gcv2 (Putative glycine dehydrogenase (decarboxylating), mitochondrial), Schizosaccharomyces pombe

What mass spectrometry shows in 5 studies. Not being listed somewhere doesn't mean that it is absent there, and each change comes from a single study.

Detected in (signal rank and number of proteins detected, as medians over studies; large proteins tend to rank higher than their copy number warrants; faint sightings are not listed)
cultured cells  rank 310 of 1800 (4 studies, 85 to 520)

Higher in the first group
phosphate-free medium for 4 h vs before starvation, in Schizosaccharomyces pombe whole-cell lysates: 1.6×
phosphate-free medium for 8 h vs before starvation, in Schizosaccharomyces pombe whole-cell lysates: 1.9×
phosphate-free medium for 12 h vs before starvation, in Schizosaccharomyces pombe whole-cell lysates: 2.1×
phosphate-free medium for 24 h vs before starvation, in Schizosaccharomyces pombe whole-cell lysates: 2.5×